**Rattus norvegicus Rpl15l3 – Ribosomal protein L15 [A0A8I6A471]**

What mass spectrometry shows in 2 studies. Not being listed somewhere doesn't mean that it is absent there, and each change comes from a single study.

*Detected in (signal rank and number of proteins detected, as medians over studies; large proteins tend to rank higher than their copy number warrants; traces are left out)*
* INS-1E cells  rank 190 of 10000 (1 study)

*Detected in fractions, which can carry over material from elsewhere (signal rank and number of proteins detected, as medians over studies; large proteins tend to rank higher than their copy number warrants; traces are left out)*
* liver, microsomes  rank 120 of 5400 (1 study)
* INS-1E cells, nucleus  rank 160 of 9300 (1 study)
* INS-1E cells, membranes  rank 180 of 9300 (1 study)
* INS-1E cells, cytoplasm  rank 460 of 6800 (1 study)

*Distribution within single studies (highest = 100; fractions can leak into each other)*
* fractions of INS-1E cells: nucleus 100, membranes 55, whole 48, cytoplasm 26

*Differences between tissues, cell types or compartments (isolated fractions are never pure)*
* cytoplasm vs total lysate — Rattus norvegicus INS-1E cells — 2.3x lower (n=3)
* nucleus vs total lysate — Rattus norvegicus INS-1E cells — 2x higher (n=3)